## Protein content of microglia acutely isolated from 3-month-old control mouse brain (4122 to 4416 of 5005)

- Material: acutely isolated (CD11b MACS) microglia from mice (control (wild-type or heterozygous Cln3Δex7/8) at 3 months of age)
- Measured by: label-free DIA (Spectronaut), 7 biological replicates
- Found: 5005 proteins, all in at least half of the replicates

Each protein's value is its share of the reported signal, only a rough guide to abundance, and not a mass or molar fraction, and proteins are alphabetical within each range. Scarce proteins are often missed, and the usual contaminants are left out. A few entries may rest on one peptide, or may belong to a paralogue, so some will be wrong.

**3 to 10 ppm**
- Abcb6 – ATP-binding cassette sub-family B member 6
- Abcc1 – Multidrug resistance-associated protein 1
- Abcd2 – ATP-binding cassette sub-family D member 2
- Abcg1 – ATP-binding cassette sub-family G member 1
- Abhd10 – Palmitoyl-protein thioesterase ABHD10, mitochondrial
- Abhd6 – Monoacylglycerol lipase ABHD6
- Abitram – Protein Abitram
- Actr8 – Actin-related protein 8
- Alg1 – Chitobiosyldiphosphodolichol beta-mannosyltransferase
- Anapc1 – Anaphase-promoting complex subunit 1
- Angel2 – Protein angel homolog 2
- Anln – Anillin
- App – Amyloid-beta precursor protein
- Arb2a – Cotranscriptional regulator ARB2A
- Arfgap3 – ADP-ribosylation factor GTPase-activating protein 3
- Arfrp1 – ADP-ribosylation factor-related protein 1
- Arih2 – E3 ubiquitin-protein ligase ARIH2
- Arl5a – ADP-ribosylation factor-like protein 5A
- Armc1 – Armadillo repeat-containing protein 1
- Armcx3 – Armadillo repeat-containing X-linked protein 3
- Ascc2 – Activating signal cointegrator 1 complex subunit 2
- Atg16l1 – Autophagy-related protein 16-1
- Atp2a3 – Sarcoplasmic/endoplasmic reticulum calcium ATPase 3
- Atpaf1 – ATP synthase mitochondrial F1 complex assembly factor 1
- Avl9 – Late secretory pathway protein AVL9 homolog
- Bank1 – B-cell scaffold protein with ankyrin repeats
- Bcas3 – BCAS3 microtubule associated cell migration factor
- Bcs1l – Mitochondrial chaperone BCS1
- Birc6 – Dual E2 ubiquitin-conjugating enzyme/E3 ubiquitin-protein ligase BIRC6
- Bloc1s5 – Biogenesis of lysosome-related organelles complex 1 subunit 5
- Bola3 – BolA-like protein 3
- Bysl – Bystin
- C2cd2l – Phospholipid transfer protein C2CD2L
- C9orf72 – Guanine nucleotide exchange factor C9orf72 homolog
- Ca1 – Carbonic anhydrase 1
- Cactin – Splicing factor Cactin
- Ccdc51 – Mitochondrial potassium channel
- Ccm2 – Cerebral cavernous malformations protein 2 homolog
- Ccnd1 – G1/S-specific cyclin-D1
- Ccny – Cyclin-Y
- Cdyl – Chromodomain Y-like protein
- Cetn2 – Centrin-2
- Cetn3 – Centrin-3
- Ciao3 – Cytosolic iron-sulfur assembly component 3
- Clcn4 – H(+)/Cl(-) exchange transporter 4
- Clpb – Mitochondrial disaggregase
- Clstn1 – Calsyntenin-1
- Cog2 – Conserved oligomeric Golgi complex subunit 2
- Cog4 – Conserved oligomeric Golgi complex subunit 4
- Coq7 – NADPH-dependent 3-demethoxyubiquinone 3-hydroxylase, mitochondrial
- Cplx1 – Complexin-1
- Cradd – Death domain-containing protein CRADD
- Cryab – Alpha-crystallin B chain
- Csnk1g3 – Casein kinase I isoform gamma-3
- Cul4a – Cullin-4A
- Dars2 – Aspartate--tRNA ligase, mitochondrial
- Dclk1 – Serine/threonine-protein kinase DCLK1
- Ddx3y – ATP-dependent RNA helicase DDX3Y
- Ddx59 – Probable ATP-dependent RNA helicase DDX59
- Dennd1a – DENN domain-containing protein 1A
- Dhrs11 – Dehydrogenase/reductase SDR family member 11
- Dhx36 – ATP-dependent DNA/RNA helicase DHX36
- Diaph1 – Protein diaphanous homolog 1
- Dmac2l – ATP synthase subunit s, mitochondrial
- Dnaja4 – DnaJ homolog subfamily A member 4
- Dnajb14 – DnaJ homolog subfamily B member 14
- Dnajc10 – DnaJ homolog subfamily C member 10
- Dpp6 – A-type potassium channel modulatory protein DPP6
- Dram2 – DNA damage-regulated autophagy modulator protein 2
- Dsp – Desmoplakin
- Dtymk – Thymidylate kinase
- Dus2 – tRNA-dihydrouridine(20) synthase [NAD(P)+]-like
- Dynlt3 – Dynein light chain Tctex-type 3
- Eef1akmt2 – EEF1A lysine methyltransferase 2
- Efr3a – Protein EFR3 homolog A
- Egln1 – Egl nine homolog 1
- Eif4e2 – Eukaryotic translation initiation factor 4E type 2
- Elmo2 – Engulfment and cell motility protein 2
- Ep300 – Histone acetyltransferase p300
- Epb41l1 – Band 4.1-like protein 1
- Epha2 – Ephrin type-A receptor 2
- Epm2aip1 – EPM2A-interacting protein 1
- Ergic3 – Endoplasmic reticulum-Golgi intermediate compartment protein 3
- Erlec1 – Endoplasmic reticulum lectin 1
- Ermn – Ermin
- Fah – Fumarylacetoacetase
- Fahd1 – Oxaloacetate tautomerase FAHD1, mitochondrial
- Fam177a1 – Protein FAM177A1
- Fam76a – Protein FAM76A
- Fbxo2 – F-box only protein 2
- Fdps – Farnesyl pyrophosphate synthase
- Fibp – Acidic fibroblast growth factor intracellular-binding protein
- Frmd4b – FERM domain-containing protein 4B
- Fth1 – Ferritin heavy chain
- Galnt4 – Polypeptide N-acetylgalactosaminyltransferase 4
- Galt – Galactose-1-phosphate uridylyltransferase
- Gga3 – ADP-ribosylation factor-binding protein GGA3
- Gimap1 – GTPase IMAP family member 1
- Gnpat – Dihydroxyacetone phosphate acyltransferase
- Gosr1 – Golgi SNAP receptor complex member 1
- Gpr37l1 – G-protein coupled receptor 37-like 1
- Grsf1 – G-rich sequence factor 1
- Gtf2e2 – General transcription factor IIE subunit 2
- Guk1 – Guanylate kinase
- Gxylt1 – Glucoside xylosyltransferase 1
- Hdac6 – Protein deacetylase HDAC6
- Hdhd5 – Haloacid dehalogenase-like hydrolase domain-containing 5
- Hmgcs1 – Hydroxymethylglutaryl-CoA synthase, cytoplasmic
- Hps5 – BLOC-2 complex member HPS5
- Hycc1 – Hyccin
- Iba57 – Iron-sulfur cluster assembly factor IBA57, mitochondrial
- Idi1 – Isopentenyl-diphosphate Delta-isomerase 1
- Ints5 – Integrator complex subunit 5
- Ints7 – Integrator complex subunit 7
- Ints9 – Integrator complex subunit 9
- Ipo13 – Importin-13
- Itpk1 – Inositol-tetrakisphosphate 1-kinase
- Itpripl1 – Inositol 1,4,5-trisphosphate receptor-interacting protein-like 1
- Jmjd1c – Probable JmjC domain-containing histone demethylation protein 2C
- Kat7 – Histone acetyltransferase KAT7
- Kctd21 – BTB/POZ domain-containing protein KCTD21
- Kdm2b – Lysine-specific demethylase 2B
- Khnyn – Protein KHNYN
- Kif1b – Kinesin-like protein KIF1B
- Kif3b – Kinesin-like protein KIF3B
- Lag3 – Lymphocyte activation gene 3 protein
- Lgalsl – Galectin-related protein
- Lig3 – DNA ligase 3
- Limk1 – LIM domain kinase 1
- Llgl1 – Lethal(2) giant larvae protein homolog 1
- Lrch3 – DISP complex protein LRCH3
- Lrrc20 – Leucine-rich repeat-containing protein 20
- Lrrk1 – Leucine-rich repeat serine/threonine-protein kinase 1
- Lyar – Cell growth-regulating nucleolar protein
- Man1b1 – Endoplasmic reticulum mannosyl-oligosaccharide 1,2-alpha-mannosidase
- Man2a1 – Alpha-mannosidase 2
- Map3k2 – Mitogen-activated protein kinase kinase kinase 2
- Maz – Myc-associated zinc finger protein
- Mcl1 – Induced myeloid leukemia cell differentiation protein Mcl-1 homolog
- Mcm3 – DNA replication licensing factor MCM3
- Mcm3ap – Germinal-center associated nuclear protein
- Me1 – NADP-dependent malic enzyme
- Med17 – Mediator of RNA polymerase II transcription subunit 17
- Mfn1 – Mitofusin-1
- Mgat1 – Alpha-1,3-mannosyl-glycoprotein 2-beta-N-acetylglucosaminyltransferase
- Mlx – Max-like protein X
- Mobp – Myelin-associated oligodendrocyte basic protein
- Mpv17 – Mitochondrial inner membrane protein Mpv17
- Mrpl11 – Large ribosomal subunit protein uL11m
- Mrpl23 – Large ribosomal subunit protein uL23m
- Mrpl28 – Large ribosomal subunit protein bL28m
- Mrpl38 – Large ribosomal subunit protein mL38
- Mrpl40 – Large ribosomal subunit protein mL40
- Mrpl41 – Large ribosomal subunit protein mL41
- Mrpl47 – Large ribosomal subunit protein uL29m
- Mrpl9 – Large ribosomal subunit protein bL9m
- Mrps17 – Small ribosomal subunit protein uS17m
- Mrps2 – Small ribosomal subunit protein uS2m
- Mrps21 – Small ribosomal subunit protein bS21m
- Mrps31 – Small ribosomal subunit protein mS31
- Mrps7 – Small ribosomal subunit protein uS7m
- Mtmr1 – Phosphatidylinositol-3-phosphate phosphatase MTMR1
- Mttp – Microsomal triglyceride transfer protein large subunit
- Myo1g – Unconventional myosin-Ig
- Myo5a – Unconventional myosin-Va
- Naa20 – N-alpha-acetyltransferase 20
- Naa35 – N-alpha-acetyltransferase 35, NatC auxiliary subunit
- Nabp2 – SOSS complex subunit B1
- Ncam1 – Neural cell adhesion molecule 1
- Nckipsd – NCK-interacting protein with SH3 domain
- Nde1 – Nuclear distribution protein nudE homolog 1
- Nle1 – Notchless protein homolog 1
- Noc2l – Nucleolar complex protein 2 homolog
- Nt5dc3 – 5'-nucleotidase domain-containing protein 3
- Ntmt1 – N-terminal Xaa-Pro-Lys N-methyltransferase 1
- Nudt18 – 8-oxo-dGDP phosphatase NUDT18
- Orai1 – Calcium release-activated calcium channel protein 1
- Ormdl1 – ORM1-like protein 1
- Os9 – Protein OS-9
- Otud4 – OTU domain-containing protein 4
- Ovca2 – Esterase OVCA2
- Palm – Paralemmin-1
- Patl1 – Protein PAT1 homolog 1
- Pdcl – Phosducin-like protein
- Pdpk1 – 3-phosphoinositide-dependent protein kinase 1
- Pex19 – Peroxisomal biogenesis factor 19
- Pex3 – Peroxisomal biogenesis factor 3
- Phf24 – PHD finger protein 24
- Phka2 – Phosphorylase b kinase regulatory subunit alpha, liver isoform
- Phkg2 – Phosphorylase b kinase gamma catalytic chain, liver/testis isoform
- Pi4kb – Phosphatidylinositol 4-kinase beta
- Pid1 – PTB-containing, cubilin and LRP1-interacting protein
- Pigx – GPI alpha-1,4-mannosyltransferase I, stabilizing subunit
- Pitpnm1 – Membrane-associated phosphatidylinositol transfer protein 1
- Pkn2 – Serine/threonine-protein kinase N2
- Pls3 – Plastin-3
- Pnpla7 – Patatin-like phospholipase domain-containing protein 7
- Pnpla8 – Calcium-independent phospholipase A2-gamma
- Polr3c – DNA-directed RNA polymerase III subunit RPC3
- Ppil2 – RING-type E3 ubiquitin-protein ligase PPIL2
- Ppm1l – Protein phosphatase 1L
- Prkd3 – Serine/threonine-protein kinase D3
- Psen1 – Presenilin-1
- Psme4 – Proteasome activator complex subunit 4
- Ptcd3 – Small ribosomal subunit protein mS39
- Ptpn2 – Tyrosine-protein phosphatase non-receptor type 2
- Pwp1 – Periodic tryptophan protein 1 homolog
- Qtrt1 – Queuine tRNA-ribosyltransferase catalytic subunit 1
- Rapgef2 – Rap guanine nucleotide exchange factor 2
- Rbck1 – RanBP-type and C3HC4-type zinc finger-containing protein 1
- Rbm10 – RNA-binding protein 10
- Rbp1 – Retinol-binding protein 1
- Rbsn – Rabenosyn-5
- Retreg2 – Reticulophagy regulator 2
- Rfc4 – Replication factor C subunit 4
- Rmnd1 – Required for meiotic nuclear division protein 1 homolog
- Rmnd5a – E3 ubiquitin-protein ligase RMND5A
- Rnasel – 2-5A-dependent ribonuclease
- Rnf135 – E3 ubiquitin-protein ligase RNF135
- Rnf14 – E3 ubiquitin-protein ligase RNF14
- Rnf214 – RING finger protein 214
- Samsn1 – SAM domain-containing protein SAMSN-1
- Sardh – Sarcosine dehydrogenase, mitochondrial
- Sars2 – Serine--tRNA ligase, mitochondrial
- Scrn2 – Secernin-2
- Selenoo – Protein adenylyltransferase SelO, mitochondrial
- Septin3 – Neuronal-specific septin-3
- Septin4 – Septin-4
- Serpinh1 – Serpin H1
- Serpini1 – Neuroserpin
- Sgf29 – SAGA-associated factor 29
- Sharpin – Sharpin
- Sil1 – Nucleotide exchange factor SIL1
- Sirt5 – NAD-dependent protein deacylase sirtuin-5, mitochondrial
- Slc25a25 – Mitochondrial adenyl nucleotide antiporter SLC25A25
- Slc25a35 – Solute carrier family 25 member 35
- Slc25a40 – Mitochondrial glutathione transporter SLC25A40
- Slc29a1 – Equilibrative nucleoside transporter 1
- Slc35e1 – Solute carrier family 35 member E1
- Slc41a3 – Solute carrier family 41 member 3
- Slc4a7 – Sodium bicarbonate cotransporter 3
- Slc6a9 – Sodium- and chloride-dependent glycine transporter 1
- Smg9 – Nonsense-mediated mRNA decay factor SMG9
- Snx13 – Sorting nexin-13
- Spast – Spastin
- Spg11 – Spatacsin
- Sppl2a – Signal peptide peptidase-like 2A
- Sra1 – Steroid receptor RNA activator 1
- Srr – Serine racemase
- Stambpl1 – AMSH-like protease
- Stk11ip – Serine/threonine-protein kinase 11-interacting protein
- Taco1 – Translational activator of cytochrome c oxidase 1
- Taf6 – Transcription initiation factor TFIID subunit 6
- Tcp11l1 – T-complex protein 11-like protein 1
- Tfcp2 – Alpha-globin transcription factor CP2
- Them4 – Acyl-coenzyme A thioesterase THEM4
- Them6 – Protein THEM6
- Tmem209 – Transmembrane protein 209
- Tmem260 – Protein O-mannosyl-transferase TMEM260
- Tmem68 – DGAT1/2-independent enzyme synthesizing storage lipids
- Tomm40l – Mitochondrial import receptor subunit TOM40B
- Tor1a – Torsin-1A
- Tor4a – Torsin-4A
- Trim24 – Transcription intermediary factor 1-alpha
- Trim32 – E3 ubiquitin-protein ligase TRIM32
- Trim56 – E3 ubiquitin-protein ligase TRIM56
- Trio – Triple functional domain protein
- Ttr – Transthyretin
- Ttyh1 – Protein tweety homolog 1
- Ubap1 – Ubiquitin-associated protein 1
- Ube3b – Ubiquitin-protein ligase E3B
- Ubp1 – Upstream-binding protein 1
- Ugdh – UDP-glucose 6-dehydrogenase
- Unc13d – Protein unc-13 homolog D
- Unk – RING finger protein unkempt homolog
- Upk1b – Uroplakin-1b
- Urm1 – Ubiquitin-related modifier 1
- Uros – Uroporphyrinogen-III synthase
- Usp25 – Ubiquitin carboxyl-terminal hydrolase 25
- Vps37c – Vacuolar protein sorting-associated protein 37C
- Wac – WW domain-containing adapter protein with coiled-coil
- Wdr12 – Ribosome biogenesis protein WDR12
- Wdr48 – WD repeat-containing protein 48
- Wdr6 – tRNA (34-2'-O)-methyltransferase regulator WDR6
- Wls – Protein wntless homolog
- Wwp2 – NEDD4-like E3 ubiquitin-protein ligase WWP2
- Xdh – Xanthine dehydrogenase/oxidase
- Xpo4 – Exportin-4
- Xpo5 – Exportin-5
- Yars2 – Tyrosine--tRNA ligase, mitochondrial
- Yme1l1 – ATP-dependent zinc metalloprotease YME1L1
- Zc3h13 – Zinc finger CCCH domain-containing protein 13
- Zdhhc20 – Palmitoyltransferase ZDHHC20
- Zfhx3 – Zinc finger homeobox protein 3
- Zmym3 – Zinc finger MYM-type protein 3